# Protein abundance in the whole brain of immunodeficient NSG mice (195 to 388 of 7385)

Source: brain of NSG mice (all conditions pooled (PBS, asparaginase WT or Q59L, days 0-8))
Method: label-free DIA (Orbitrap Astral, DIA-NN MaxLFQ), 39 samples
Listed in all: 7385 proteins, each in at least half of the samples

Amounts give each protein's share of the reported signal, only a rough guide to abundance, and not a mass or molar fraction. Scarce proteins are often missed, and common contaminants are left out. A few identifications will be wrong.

rank	gene	protein_id	protein_name	share (ppm)	found_in
195	Sh3gl2	Q62420	Endophilin-A1	870	39/39
196	Camk2d	Q6PHZ2	Calcium/calmodulin-dependent protein kinase type II subunit delta	870	39/39
197	Atp5pb	Q9CQQ7	ATP synthase peripheral stalk subunit b, mitochondrial	870	39/39
198	Nefh	P19246	Neurofilament heavy polypeptide	870	39/39
199	Pcp4	P63054	Calmodulin regulator protein PCP4	870	39/39
200	Vcp	Q01853	Transitional endoplasmic reticulum ATPase	870	39/39
201	Rab1a	P62821	Ras-related protein Rab-1A	860	39/39
202	Vdac3	Q60931	Non-selective voltage-gated ion channel VDAC3	860	39/39
203	Uba1	Q02053	Ubiquitin-like modifier-activating enzyme 1	850	39/39
204	Ndufa10	Q99LC3	NADH dehydrogenase [ubiquinone] 1 alpha subcomplex subunit 10, mitochondrial	840	39/39
205	Cisd1	Q91WS0	CDGSH iron-sulfur domain-containing protein 1	840	39/39
206	Atp6v0d1	P51863	V-type proton ATPase subunit d 1	840	39/39
207	Bin1	O08539	Myc box-dependent-interacting protein 1	830	39/39
208	S100b	P50114	Protein S100-B	830	39/39
209	Ncald	Q91X97	Neurocalcin-delta	830	39/39
210	Ndufb10	Q9DCS9	NADH dehydrogenase [ubiquinone] 1 beta subcomplex subunit 10	820	39/39
211	Fabp3	P11404	Fatty acid-binding protein, heart	820	39/39
212	Ndufa13	Q9ERS2	NADH dehydrogenase [ubiquinone] 1 alpha subcomplex subunit 13	810	39/39
213	Septin7	O55131	Septin-7	810	39/39
214	Acat1	Q8QZT1	Acetyl-CoA acetyltransferase, mitochondrial	810	39/39
215	Anxa5	P48036	Annexin A5	810	39/39
216	Gdi2	Q61598	Rab GDP dissociation inhibitor beta	800	39/39
217	Atp6v1h	Q8BVE3	V-type proton ATPase subunit H	800	39/39
218	Qdpr	Q8BVI4	Dihydropteridine reductase	790	39/39
219	Ndufs1	Q91VD9	NADH-ubiquinone oxidoreductase 75 kDa subunit, mitochondrial	790	39/39
220	Napg	Q9CWZ7	Gamma-soluble NSF attachment protein	790	39/39
221	Pygb	Q8CI94	Glycogen phosphorylase, brain form	780	39/39
222	Atp2a2	O55143	Sarcoplasmic/endoplasmic reticulum calcium ATPase 2	780	39/39
223	Ube2v2	Q9D2M8	Ubiquitin-conjugating enzyme E2 variant 2	780	39/39
224	Uqcrfs1	Q9CR68	Cytochrome b-c1 complex subunit Rieske, mitochondrial	780	39/39
225	Oxct1	Q9D0K2	Succinyl-CoA:3-ketoacid coenzyme A transferase 1, mitochondrial	770	39/39
226	Actr2	P61161	Actin-related protein 2	760	39/39
227	Fh	P97807	Fumarate hydratase, mitochondrial	750	39/39
228	Atp1b2	P14231	Sodium/potassium-transporting ATPase subunit beta-2	750	39/39
229	Ndufs2	Q91WD5	NADH dehydrogenase [ubiquinone] iron-sulfur protein 2, mitochondrial	750	39/39
230	Hspa12a	Q8K0U4	Heat shock 70 kDa protein 12A	750	39/39
231	Prdx4	O08807	Peroxiredoxin-4	740	39/39
232	Hspa9	P38647	Stress-70 protein, mitochondrial	740	39/39
233	Krt7	Q9DCV7	Keratin, type II cytoskeletal 7	730	39/39
234	Napb	P28663	Beta-soluble NSF attachment protein	730	39/39
235	St13	Q99L47	Hsc70-interacting protein	720	39/39
236	Ap2a2	P17427	AP-2 complex subunit alpha-2	720	39/39
237	Vim	P20152	Vimentin	720	39/39
238	Rab33b	O35963	Ras-related protein Rab-33B	720	39/39
239	Usp5	P56399	Ubiquitin carboxyl-terminal hydrolase 5	720	39/39
240	Map2	P20357	Microtubule-associated protein 2	720	39/39
241	Tkt	P40142	Transketolase	710	39/39
242	Atp2b1	G5E829	Plasma membrane calcium-transporting ATPase 1	710	39/39
243	Tpt1	P63028	Translationally-controlled tumor protein	710	39/39
244	Hint1	P70349	Adenosine 5'-monophosphoramidase HINT1	710	39/39
245	Rab5a	Q9CQD1	Ras-related protein Rab-5A	710	39/39
246	Rpl27a	P14115	Large ribosomal subunit protein uL15	710	39/39
247	Tagln3	Q9R1Q8	Transgelin-3	710	39/39
248	Wdr1	O88342	WD repeat-containing protein 1	700	39/39
249	Txn	P10639	Thioredoxin	690	39/39
250	Mtatp8	P03930	ATP synthase F(0) complex subunit 8	690	39/39
251	Nfasc	Q810U3	Neurofascin	690	39/39
252	Ndufs4	Q9CXZ1	NADH dehydrogenase [ubiquinone] iron-sulfur protein 4, mitochondrial	690	39/39
253	Ddt	O35215	D-dopachrome decarboxylase	690	39/39
254	Lasp1	Q61792	LIM and SH3 domain protein 1	690	39/39
255	Eef1a2	P62631	Elongation factor 1-alpha 2	680	39/39
256	Immt	Q8CAQ8	MICOS complex subunit Mic60	680	39/39
257	Ndufs8	Q8K3J1	NADH dehydrogenase [ubiquinone] iron-sulfur protein 8, mitochondrial	680	39/39
258	Gstp1	P19157	Glutathione S-transferase P 1	680	39/39
259	Atp5mg	Q9CPQ8	ATP synthase F(0) complex subunit g, mitochondrial	670	39/39
260	Ndufa6	Q9CQZ5	NADH dehydrogenase [ubiquinone] 1 alpha subcomplex subunit 6	670	39/39
261	Rap1gds1	E9Q912	Rap1 GTPase-GDP dissociation stimulator 1	670	39/39
262	Gda	Q9R111	Guanine deaminase	670	39/39
263	Suclg1	Q9WUM5	Succinate--CoA ligase [ADP/GDP-forming] subunit alpha, mitochondrial	670	39/39
264	Idh3g	P70404	Isocitrate dehydrogenase [NAD] subunit gamma 1, mitochondrial	660	39/39
265	Fscn1	Q61553	Fascin	660	39/39
266	Ogdhl	B2RXT3	2-oxoglutarate dehydrogenase-like, mitochondrial	660	39/39
267	Pafah1b2	Q61206	Platelet-activating factor acetylhydrolase IB subunit alpha2	660	39/39
268	Cst3	P21460	Cystatin-C	660	39/39
269	Rpl14	Q9CR57	Large ribosomal subunit protein eL14	660	39/39
270	Pfn1	P62962	Profilin-1	650	39/39
271	Amph	Q7TQF7	Amphiphysin	650	39/39
272	Septin3	Q9Z1S5	Neuronal-specific septin-3	650	39/39
273	C1qbp	O35658	Complement component 1 Q subcomponent-binding protein, mitochondrial	650	39/39
274	Sirt2	Q8VDQ8	NAD-dependent protein deacetylase sirtuin-2	650	39/39
275	Rplp2	P99027	Large ribosomal subunit protein P2	640	39/39
276	Pacsin1	Q61644	Protein kinase C and casein kinase substrate in neurons protein 1	640	39/39
277	Psma7	Q9Z2U0	Proteasome subunit alpha type-7	640	39/39
278	Septin5	Q9Z2Q6	Septin-5	630	39/39
279	Atp6v1f	Q9D1K2	V-type proton ATPase subunit F	630	39/39
280	Capza2	P47754	F-actin-capping protein subunit alpha-2	630	39/39
281	Gls	D3Z7P3	Glutaminase kidney isoform, mitochondrial	630	39/39
282	Ntm	Q99PJ0	Neurotrimin	630	39/39
283	Epb41l3	Q9WV92	Band 4.1-like protein 3	630	39/39
284	Arhgdia	Q99PT1	Rho GDP-dissociation inhibitor 1	630	39/39
285	Ndufv1	Q91YT0	NADH dehydrogenase [ubiquinone] flavoprotein 1, mitochondrial	630	39/39
286	Ndufa12	Q7TMF3	NADH dehydrogenase [ubiquinone] 1 alpha subcomplex subunit 12	630	39/39
287	Cend1	Q9JKC6	Cell cycle exit and neuronal differentiation protein 1	630	39/39
288	Clta	O08585	Clathrin light chain A	630	39/39
289	Phb2	O35129	Prohibitin-2	630	39/39
290	Ndufb6	Q3UIU2	NADH dehydrogenase [ubiquinone] 1 beta subcomplex subunit 6	620	39/39
291	Dync1h1	Q9JHU4	Cytoplasmic dynein 1 heavy chain 1	620	39/39
292	Hnrnpa1	P49312	Heterogeneous nuclear ribonucleoprotein A1	620	39/39
293	Cttn	Q60598	Src substrate cortactin	610	39/39
294	Synj1	Q8CHC4	Synaptojanin-1	610	39/39
295	Ogdh	Q60597	2-oxoglutarate dehydrogenase complex component E1	610	39/39
296	Uqcrb	Q9D855	Cytochrome b-c1 complex subunit 7	610	39/39
297	Etfa	Q99LC5	Electron transfer flavoprotein subunit alpha, mitochondrial	610	39/39
298	Eef2	P58252	Elongation factor 2	600	39/39
299	Ube2n	P61089	Ubiquitin-conjugating enzyme E2 N	600	39/39
300	Ndufb8	Q9D6J5	NADH dehydrogenase [ubiquinone] 1 beta subcomplex subunit 8, mitochondrial	600	39/39
301	Cadm2	Q8BLQ9	Cell adhesion molecule 2	600	39/39
302	Rps3	P62908	Small ribosomal subunit protein uS3	600	39/39
303	Dlst	Q9D2G2	Dihydrolipoyllysine-residue succinyltransferase component of 2-oxoglutarate dehydrogenase complex, mitochondrial	600	39/39
304	Napa	Q9DB05	Alpha-soluble NSF attachment protein	600	39/39
305	Pfkp	Q9WUA3	ATP-dependent 6-phosphofructokinase, platelet type	590	39/39
306	Rab11b	P46638	Ras-related protein Rab-11B	590	39/39
307	Tpm3	P21107	Tropomyosin alpha-3 chain	590	39/39
308	Actn1	Q7TPR4	Alpha-actinin-1	590	39/39
309	Ncdn	Q9Z0E0	Neurochondrin	590	39/39
310	Ddah1	Q9CWS0	N(G),N(G)-dimethylarginine dimethylaminohydrolase 1	590	39/39
311	Gstm5	P48774	Glutathione S-transferase Mu 5	590	39/39
312	Impa1	O55023	Inositol monophosphatase 1	590	39/39
313	Ctsd	P18242	Cathepsin D	590	39/39
314	Palm	Q9Z0P4	Paralemmin-1	580	39/39
315	Efhd2	Q9D8Y0	EF-hand domain-containing protein D2	580	39/39
316	Slc2a1	P17809	Solute carrier family 2, facilitated glucose transporter member 1	580	39/39
317	Hnrnpd	Q60668	Heterogeneous nuclear ribonucleoprotein D0	580	39/39
318	Cct2	P80314	T-complex protein 1 subunit beta	570	39/39
319	Igsf8	Q8R366	Immunoglobulin superfamily member 8	570	39/39
320	Hkdc1	Q91W97	Hexokinase HKDC1	570	31/39
321	Ppp2cb	P62715	Serine/threonine-protein phosphatase 2A catalytic subunit beta isoform	570	39/39
322	Sfxn3	Q91V61	Sideroflexin-3	570	39/39
323	Ndufa8	Q9DCJ5	NADH dehydrogenase [ubiquinone] 1 alpha subcomplex subunit 8	570	39/39
324	Slc3a2	P10852	Amino acid transporter heavy chain SLC3A2	570	39/39
325	Pdxk	Q8K183	Pyridoxal kinase	570	39/39
326	Ndufs7	Q9DC70	NADH dehydrogenase [ubiquinone] iron-sulfur protein 7, mitochondrial	570	39/39
327	Cyc1	Q9D0M3	Cytochrome c1, heme protein, mitochondrial	570	39/39
328	Eif4a1	P60843	Eukaryotic initiation factor 4A-I	560	39/39
329	Fabp5	Q05816	Fatty acid-binding protein 5	560	39/39
330	Ptms	Q9D0J8	Parathymosin	560	39/39
331	Ak1	Q9R0Y5	Adenylate kinase isoenzyme 1	560	39/39
332	Calb2	Q08331	Calretinin	560	39/39
333	Glo1	Q9CPU0	Lactoylglutathione lyase	560	39/39
334	Prdx3	P20108	Thioredoxin-dependent peroxide reductase, mitochondrial	560	39/39
335	Rab6a	P35279	Ras-related protein Rab-6A	550	39/39
336	H1-0	P10922	Histone H1.0	550	39/39
337	Camk2g	Q923T9	Calcium/calmodulin-dependent protein kinase type II subunit gamma	540	39/39
338	Ndufb5	Q9CQH3	NADH dehydrogenase [ubiquinone] 1 beta subcomplex subunit 5, mitochondrial	540	39/39
339	Slc6a11	P31650	Sodium- and chloride-dependent GABA transporter 3	540	39/39
340	Arpc2	Q9CVB6	Actin-related protein 2/3 complex subunit 2	540	39/39
341	Vamp2	P63044	Vesicle-associated membrane protein 2	530	39/39
342	Rps16	P14131	Small ribosomal subunit protein uS9	530	39/39
343	Pura	P42669	Transcriptional activator protein Pur-alpha	530	39/39
344	Cltb	Q6IRU5	Clathrin light chain B	530	39/39
345	Hdhd2	Q3UGR5	Haloacid dehalogenase-like hydrolase domain-containing protein 2	530	39/39
346	Rida	P52760	2-iminobutanoate/2-iminopropanoate deaminase	530	39/39
347	Omg	Q63912	Oligodendrocyte-myelin glycoprotein	520	39/39
348	Coro1a	O89053	Coronin-1A	520	39/39
349	Ywhaq	P68254	14-3-3 protein theta	520	39/39
350	Synpo	Q8CC35	Synaptopodin	520	39/39
351	Taldo1	Q93092	Transaldolase	520	39/39
352	Scamp5	Q9JKD3	Secretory carrier-associated membrane protein 5	520	39/39
353	Snap91	Q61548	Clathrin coat assembly protein AP180	520	39/39
354	Cand1	Q6ZQ38	Cullin-associated NEDD8-dissociated protein 1	510	39/39
355	Gpd2	Q64521	Glycerol-3-phosphate dehydrogenase, mitochondrial	510	39/39
356	Apoa1	Q00623	Apolipoprotein A-I	510	39/39
357	Hspa4	Q61316	Heat shock 70 kDa protein 4	510	39/39
358	Anxa6	P14824	Annexin A6	510	39/39
359	Ndufc2	Q9CQ54	NADH dehydrogenase [ubiquinone] 1 subunit C2	500	39/39
360	Sh3glb2	Q8R3V5	Endophilin-B2	500	39/39
361	Atp6v1c1	Q9Z1G3	V-type proton ATPase subunit C 1	500	39/39
362	Cdc42	P60766	Cell division control protein 42 homolog	490	39/39
363	Pcbp2	Q61990	Poly(rC)-binding protein 2	490	39/39
364	Auh	Q9JLZ3	Methylglutaconyl-CoA hydratase, mitochondrial	490	39/39
365	Septin8	Q8CHH9	Septin-8	490	39/39
366	Ndufa11	Q9D8B4	NADH dehydrogenase [ubiquinone] 1 alpha subcomplex subunit 11	490	39/39
367	Dbn1	Q9QXS6	Drebrin	480	39/39
368	Rab2a	P53994	Ras-related protein Rab-2A	480	39/39
369	Serpina1b	P22599	Alpha-1-antitrypsin 1-2	480	39/39
370	Ppp3r1	Q63810	Calcineurin subunit B type 1	480	39/39
371	Sod1	P08228	Superoxide dismutase [Cu-Zn]	480	39/39
372	Cndp2	Q9D1A2	Cytosolic non-specific dipeptidase	480	39/39
373	Calr	P14211	Calreticulin	470	39/39
374	Rab3d	P35276	Ras-related protein Rab-3D	470	39/39
375	Actr3	Q99JY9	Actin-related protein 3	470	39/39
376	Gnaz	O70443	Guanine nucleotide-binding protein G(z) subunit alpha	470	39/39
377	Dpysl3	Q62188	Dihydropyrimidinase-related protein 3	470	39/39
378	Npepps	Q11011	Puromycin-sensitive aminopeptidase	470	39/39
379	Ndrg2	Q9QYG0	Protein NDRG2	470	39/39
380	Cadm4	Q8R464	Cell adhesion molecule 4	470	39/39
381	Ndufb3	Q9CQZ6	NADH dehydrogenase [ubiquinone] 1 beta subcomplex subunit 3	470	39/39
382	Dstn	Q9R0P5	Destrin	460	39/39
383	Rpl17	Q9CPR4	Large ribosomal subunit protein uL22	460	39/39
384	Atp6v1d	P57746	V-type proton ATPase subunit D	460	39/39
385	Phb1	P67778	Prohibitin 1	460	39/39
386	Hspa4l	P48722	Heat shock 70 kDa protein 4L	460	39/39
387	Npm1	Q61937	Nucleophosmin	450	39/39
388	Fus	P56959	RNA-binding protein FUS	450	39/39